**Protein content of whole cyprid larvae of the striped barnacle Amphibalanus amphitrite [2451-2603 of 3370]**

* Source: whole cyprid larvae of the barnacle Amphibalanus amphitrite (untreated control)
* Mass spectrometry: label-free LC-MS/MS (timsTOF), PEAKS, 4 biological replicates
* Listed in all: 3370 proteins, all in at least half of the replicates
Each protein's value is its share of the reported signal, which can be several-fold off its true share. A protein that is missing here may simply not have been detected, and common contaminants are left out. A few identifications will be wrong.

| rank | id | protein | share (ppm) | detected in |
| --- | --- | --- | --- | --- |
| 2451 | XP_043233823.1 | cyclin-G-associated kinase-like isoform X2 | 9.6 | 3/4 |
| 2452 | XP_043201457.1 | hexokinase-2-like | 9.6 | 3/4 |
| 2453 | XP_043198160.1 | exosome complex component RRP41-like | 9.6 | 3/4 |
| 2454 | XP_043245161.1 | protein adenylyltransferase SelO-like isoform X1 | 9.6 | 4/4 |
| 2455 | XP_043214134.1 | alpha-methylacyl-CoA racemase-like isoform X2 | 9.5 | 2/4 |
| 2456 | XP_043214117.1 | alpha-methylacyl-CoA racemase-like isoform X1 | 9.5 | 2/4 |
| 2457 | XP_043214125.1 | alpha-methylacyl-CoA racemase-like isoform X2 | 9.5 | 2/4 |
| 2458 | XP_043209379.1 | persulfide dioxygenase ETHE1 homolog mitochondrial-like isoform X2 | 9.5 | 4/4 |
| 2459 | XP_043224509.1 | calmodulin-like protein 4 | 9.5 | 3/4 |
| 2460 | XP_043234908.1 | obg-like ATPase 1 | 9.4 | 4/4 |
| 2461 | XP_043222137.1 | uncharacterized protein LOC122381714 | 9.4 | 4/4 |
| 2462 | XP_043230104.1 | transcription elongation factor SPT5-like | 9.4 | 3/4 |
| 2463 | XP_043223589.1 | inositol polyphosphate multikinase-like | 9.4 | 2/4 |
| 2464 | XP_043237494.1 | protein PAT1 homolog 1-like | 9.4 | 4/4 |
| 2465 | XP_043198633.1 | keratin-associated protein 19-2-like | 9.3 | 3/4 |
| 2466 | XP_043197995.1 | F-box only protein 28-like isoform X2 | 9.3 | 4/4 |
| 2467 | XP_043193038.1 | beta-hexosaminidase subunit beta-like | 9.3 | 2/4 |
| 2468 | XP_043230667.1 | ubiquitin carboxyl-terminal hydrolase 47-like | 9.3 | 2/4 |
| 2469 | XP_043192757.1 | tubulin alpha-1C chain-like | 9.3 | 4/4 |
| 2470 | XP_043198685.1 | methionine aminopeptidase 1-like isoform X1 | 9.3 | 3/4 |
| 2471 | XP_043223557.1 | isobutyryl-CoA dehydrogenase mitochondrial-like | 9.3 | 3/4 |
| 2472 | XP_043229049.1 | atypical protein kinase C-like isoform X2 | 9.2 | 2/4 |
| 2473 | XP_043210871.1 | mucin-5AC-like isoform X3 | 9.2 | 3/4 |
| 2474 | XP_043190776.1 | failed axon connections homolog | 9.2 | 3/4 |
| 2475 | XP_043218584.1 | carnitine O-acetyltransferase-like | 9.2 | 3/4 |
| 2476 | XP_043238609.1 | mortality factor 4-like protein 1 isoform X2 | 9.2 | 3/4 |
| 2477 | XP_043212356.1 | mitogen-activated protein kinase 1-like | 9.2 | 2/4 |
| 2478 | XP_043241563.1 | 3-oxoacyl-[acyl-carrier-protein] reductase FabG-like | 9.2 | 4/4 |
| 2479 | XP_043202345.1 | protein NipSnap homolog 3A-like isoform X2 | 9.2 | 3/4 |
| 2480 | XP_043243962.1 | RNA-binding motif single-stranded-interacting protein 2-like isoform X1 | 9.1 | 3/4 |
| 2481 | XP_043238152.1 | pre-mRNA-splicing regulator female-lethal(2)D-like isoform X2 | 9.1 | 3/4 |
| 2482 | XP_043230103.1 | MAM and LDL-receptor class A domain-containing protein 1-like | 9.1 | 3/4 |
| 2483 | XP_043239303.1 | ribosome biogenesis protein WDR12 homolog | 9 | 3/4 |
| 2484 | XP_043243681.1 | atherin-like isoform X1 | 9 | 4/4 |
| 2485 | XP_043216201.1 | eukaryotic translation initiation factor 4B-like isoform X6 | 9 | 4/4 |
| 2486 | XP_043190709.1 | leukotriene A-4 hydrolase-like | 8.9 | 3/4 |
| 2487 | XP_043210982.1 | probable 28S ribosomal protein S6 mitochondrial | 8.9 | 2/4 |
| 2488 | XP_043211541.1 | leucine-rich repeat-containing protein 57-like partial | 8.9 | 3/4 |
| 2489 | XP_043216413.1 | prolactin regulatory element-binding protein-like | 8.9 | 2/4 |
| 2490 | XP_043216415.1 | prolactin regulatory element-binding protein-like | 8.9 | 2/4 |
| 2491 | XP_043216416.1 | prolactin regulatory element-binding protein-like | 8.9 | 2/4 |
| 2492 | XP_043216417.1 | prolactin regulatory element-binding protein-like | 8.9 | 2/4 |
| 2493 | XP_043216418.1 | prolactin regulatory element-binding protein-like | 8.9 | 2/4 |
| 2494 | XP_043216414.1 | prolactin regulatory element-binding protein-like | 8.9 | 2/4 |
| 2495 | XP_043190167.1 | transmembrane protein 256 homolog | 8.8 | 2/4 |
| 2496 | XP_043194007.1 | BET1 homolog | 8.8 | 4/4 |
| 2497 | XP_043190340.1 | titin-like isoform X5 | 8.8 | 3/4 |
| 2498 | XP_043196524.1 | glycerophosphocholine cholinephosphodiesterase ENPP6-like | 8.8 | 3/4 |
| 2499 | XP_043219724.1 | AP-2 complex subunit mu | 8.7 | 3/4 |
| 2500 | XP_043220621.1 | fructose-2 6-bisphosphatase TIGAR-like | 8.7 | 2/4 |
| 2501 | XP_043209994.1 | eukaryotic elongation factor 2 kinase-like isoform X1 | 8.7 | 3/4 |
| 2502 | XP_043225655.1 | tryptophan--tRNA ligase mitochondrial-like isoform X2 | 8.7 | 3/4 |
| 2503 | XP_043189294.1 | fatty-acid amide hydrolase 1-like | 8.6 | 3/4 |
| 2504 | XP_043212214.1 | prefoldin subunit 1-like | 8.6 | 3/4 |
| 2505 | XP_043191855.1 | probable thiopurine S-methyltransferase | 8.6 | 4/4 |
| 2506 | XP_043196041.1 | deoxyribose-phosphate aldolase-like | 8.6 | 3/4 |
| 2507 | XP_043224273.1 | uncharacterized protein LOC122382678 isoform X3 | 8.6 | 2/4 |
| 2508 | XP_043228776.1 | iron-sulfur cluster assembly 2 homolog mitochondrial-like | 8.5 | 3/4 |
| 2509 | XP_043189190.1 | troponin T-like isoform X8 | 8.5 | 2/4 |
| 2510 | XP_043189181.1 | troponin T skeletal muscle-like isoform X7 | 8.5 | 2/4 |
| 2511 | XP_043189280.1 | troponin T skeletal muscle-like isoform X18 | 8.5 | 2/4 |
| 2512 | XP_043201877.1 | uncharacterized protein LOC122370389 | 8.5 | 3/4 |
| 2513 | XP_043217830.1 | ribosome biogenesis protein BRX1 homolog | 8.5 | 2/4 |
| 2514 | XP_043246086.1 | importin subunit alpha-7-like isoform X1 | 8.5 | 4/4 |
| 2515 | XP_043231781.1 | importin subunit alpha-7-like | 8.5 | 4/4 |
| 2516 | XP_043217678.1 | m7GpppX diphosphatase-like isoform X1 | 8.5 | 3/4 |
| 2517 | XP_043209277.1 | cuticle protein 16.5-like | 8.5 | 3/4 |
| 2518 | XP_043212691.1 | uncharacterized protein LOC122376805 | 8.5 | 3/4 |
| 2519 | XP_043236673.1 | dnaJ protein homolog 1-like | 8.4 | 4/4 |
| 2520 | XP_043213746.1 | serine/arginine repetitive matrix protein 2-like | 8.4 | 4/4 |
| 2521 | XP_043221062.1 | homeobox protein homothorax-like isoform X2 | 8.4 | 4/4 |
| 2522 | XP_043216044.1 | phosphorylase b kinase gamma catalytic chain liver/testis isoform-like isoform X8 | 8.4 | 3/4 |
| 2523 | XP_043240173.1 | uncharacterized protein LOC122390855 isoform X2 | 8.4 | 4/4 |
| 2524 | XP_043190775.1 | failed axon connections homolog | 8.4 | 4/4 |
| 2525 | XP_043216802.1 | smoothelin-like protein 1 isoform X1 | 8.4 | 3/4 |
| 2526 | XP_043230737.1 | glutathione S-transferase D4-like isoform X1 | 8.4 | 3/4 |
| 2527 | XP_043202238.1 | uncharacterized protein LOC122370593 | 8.3 | 4/4 |
| 2528 | XP_043223950.1 | gelsolin cytoplasmic-like | 8.3 | 3/4 |
| 2529 | XP_043207901.1 | MAP/microtubule affinity-regulating kinase 3-like isoform X3 | 8.3 | 3/4 |
| 2530 | XP_043242745.1 | pyruvate kinase-like isoform X2 | 8.2 | 4/4 |
| 2531 | XP_043214430.1 | 28S ribosomal protein S15 mitochondrial-like | 8.2 | 4/4 |
| 2532 | XP_043233355.1 | protein lin-7 homolog C-like | 8.2 | 4/4 |
| 2533 | XP_043225112.1 | clustered mitochondria protein homolog isoform X2 | 8.2 | 3/4 |
| 2534 | XP_043199512.1 | septin-7-like isoform X10 | 8.1 | 2/4 |
| 2535 | XP_043189378.1 | zinc finger CCHC domain-containing protein 8 homolog isoform X1 | 8.1 | 4/4 |
| 2536 | XP_043221029.1 | PDZ domain-containing protein GIPC3-like | 8.1 | 3/4 |
| 2537 | XP_043203552.1 | ankyrin repeat domain-containing protein 17-like isoform X2 | 8.1 | 4/4 |
| 2538 | XP_043212357.1 | general transcription factor IIF subunit 2-like | 8.1 | 3/4 |
| 2539 | XP_043188389.1 | acetylcholine receptor subunit alpha-type acr-16-like isoform X2 | 8.1 | 4/4 |
| 2540 | XP_043205329.1 | cytoplasmic dynein 1 intermediate chain 1-like isoform X1 | 8.1 | 2/4 |
| 2541 | XP_043205336.1 | cytoplasmic dynein 1 intermediate chain 1-like isoform X2 | 8.1 | 2/4 |
| 2542 | XP_043205332.1 | cytoplasmic dynein 1 intermediate chain 1-like isoform X2 | 8.1 | 2/4 |
| 2543 | XP_043205335.1 | cytoplasmic dynein 1 intermediate chain 1-like isoform X2 | 8.1 | 2/4 |
| 2544 | XP_043205339.1 | cytoplasmic dynein 1 intermediate chain 1-like isoform X2 | 8.1 | 2/4 |
| 2545 | XP_043205333.1 | cytoplasmic dynein 1 intermediate chain 1-like isoform X2 | 8.1 | 2/4 |
| 2546 | XP_043205334.1 | cytoplasmic dynein 1 intermediate chain 1-like isoform X2 | 8.1 | 2/4 |
| 2547 | XP_043205331.1 | cytoplasmic dynein 1 intermediate chain 1-like isoform X2 | 8.1 | 2/4 |
| 2548 | XP_043205338.1 | cytoplasmic dynein 1 intermediate chain 1-like isoform X2 | 8.1 | 2/4 |
| 2549 | XP_043205330.1 | cytoplasmic dynein 1 intermediate chain 1-like isoform X2 | 8.1 | 2/4 |
| 2550 | XP_043189010.1 | tRNA (guanine-N(7)-)-methyltransferase non-catalytic subunit wdr4-like | 8.1 | 4/4 |
| 2551 | XP_043239741.1 | zinc finger protein ZPR1-like | 8 | 4/4 |
| 2552 | XP_043209948.1 | uncharacterized protein LOC122374936 | 8 | 3/4 |
| 2553 | XP_043228168.1 | WD repeat-containing protein 47-like | 8 | 2/4 |
| 2554 | XP_043243513.1 | histone-lysine N-methyltransferase SUV39H2-like isoform X3 | 8 | 2/4 |
| 2555 | XP_043230791.1 | peptidyl-prolyl cis-trans isomerase FKBP8-like isoform X2 | 7.9 | 3/4 |
| 2556 | XP_043246650.1 | probable imidazolonepropionase | 7.9 | 3/4 |
| 2557 | XP_043193732.1 | serine/threonine-protein phosphatase 2B catalytic subunit 3-like partial | 7.9 | 2/4 |
| 2558 | XP_043239567.1 | splicing factor 3A subunit 3-like | 7.9 | 2/4 |
| 2559 | XP_043237151.1 | acidic mammalian chitinase-like | 7.8 | 4/4 |
| 2560 | XP_043221054.1 | ubiquitin carboxyl-terminal hydrolase MINDY-2-like isoform X1 | 7.8 | 2/4 |
| 2561 | XP_043243980.1 | RNA-binding motif single-stranded-interacting protein 2-like isoform X4 | 7.7 | 2/4 |
| 2562 | XP_043201693.1 | serine protease 44-like | 7.7 | 3/4 |
| 2563 | XP_043210105.1 | hypoxia up-regulated protein 1-like | 7.7 | 4/4 |
| 2564 | XP_043230735.1 | collagen alpha-1(I) chain-like | 7.7 | 3/4 |
| 2565 | XP_043218096.1 | macrophage mannose receptor 1-like | 7.7 | 4/4 |
| 2566 | XP_043244710.1 | uncharacterized protein C1orf50 homolog | 7.7 | 2/4 |
| 2567 | XP_043191789.1 | trans-3-hydroxy-L-proline dehydratase-like | 7.7 | 4/4 |
| 2568 | XP_043203816.1 | protein disulfide-isomerase A5-like | 7.7 | 4/4 |
| 2569 | XP_043216716.1 | heparanase-like | 7.6 | 3/4 |
| 2570 | XP_043217277.1 | uncharacterized protein LOC122379288 | 7.6 | 4/4 |
| 2571 | XP_043215671.1 | phytanoyl-CoA dioxygenase peroxisomal-like | 7.6 | 4/4 |
| 2572 | XP_043198700.1 | uncharacterized protein LOC122368568 isoform X18 | 7.5 | 2/4 |
| 2573 | XP_043207695.1 | LIM domain and actin-binding protein 1-like isoform X5 | 7.5 | 2/4 |
| 2574 | XP_043207691.1 | LIM domain and actin-binding protein 1-like isoform X1 | 7.5 | 2/4 |
| 2575 | XP_043207696.1 | LIM domain and actin-binding protein 1-like isoform X6 | 7.5 | 2/4 |
| 2576 | XP_043207693.1 | LIM domain and actin-binding protein 1-like isoform X3 | 7.5 | 2/4 |
| 2577 | XP_043209486.1 | asparagine--tRNA ligase cytoplasmic-like isoform X3 | 7.5 | 4/4 |
| 2578 | XP_043242582.1 | peroxisomal (S)-2-hydroxy-acid oxidase GLO3-like | 7.5 | 4/4 |
| 2579 | XP_043208144.1 | pupal cuticle protein-like | 7.5 | 4/4 |
| 2580 | XP_043198502.1 | glutamate--cysteine ligase regulatory subunit-like | 7.5 | 3/4 |
| 2581 | XP_043200097.1 | THO complex subunit 3-like | 7.5 | 3/4 |
| 2582 | XP_043200397.1 | uncharacterized protein LOC122369606 | 7.5 | 4/4 |
| 2583 | XP_043200839.1 | syntaxin-binding protein 5-like isoform X4 | 7.5 | 4/4 |
| 2584 | XP_043235843.1 | syntaxin-binding protein 5-like isoform X17 | 7.5 | 4/4 |
| 2585 | XP_043245339.1 | 39S ribosomal protein L20 mitochondrial-like | 7.4 | 4/4 |
| 2586 | XP_043228333.1 | ras-related protein Rab-10-like | 7.4 | 4/4 |
| 2587 | XP_043220467.1 | 26S proteasome non-ATPase regulatory subunit 5-like | 7.4 | 4/4 |
| 2588 | XP_043208618.1 | DNA topoisomerase I mitochondrial-like isoform X1 | 7.4 | 2/4 |
| 2589 | XP_043207852.1 | titin-like | 7.4 | 3/4 |
| 2590 | XP_043231310.1 | uncharacterized protein LOC122386302 | 7.4 | 3/4 |
| 2591 | XP_043217764.1 | protein BCCIP homolog isoform X2 | 7.4 | 4/4 |
| 2592 | XP_043247005.1 | digestive cysteine proteinase 2-like isoform X2 | 7.3 | 4/4 |
| 2593 | XP_043201207.1 | alpha-actinin sarcomeric isoform X2 | 7.3 | 3/4 |
| 2594 | XP_043201087.1 | protein MIX23-like | 7.3 | 2/4 |
| 2595 | XP_043207292.1 | aconitate hydratase mitochondrial-like | 7.2 | 3/4 |
| 2596 | XP_043247538.1 | uncharacterized protein LOC122394614 isoform X1 | 7.2 | 3/4 |
| 2597 | XP_043239983.1 | 39S ribosomal protein L37 mitochondrial-like | 7.2 | 2/4 |
| 2598 | XP_043221163.1 | serine/threonine-protein phosphatase 2A 56 kDa regulatory subunit epsilon isoform-like | 7.2 | 2/4 |
| 2599 | XP_043225162.1 | eukaryotic translation initiation factor 4B-like isoform X7 | 7.2 | 3/4 |
| 2600 | XP_043209023.1 | histone H3.3A | 7.2 | 3/4 |
| 2601 | XP_043226378.1 | misshapen-like kinase 1 isoform X6 | 7.2 | 3/4 |
| 2602 | XP_043236379.1 | arginase-1-like | 7.2 | 4/4 |
| 2603 | XP_043236862.1 | histone-lysine N-methyltransferase 2D-like isoform X4 | 7.2 | 3/4 |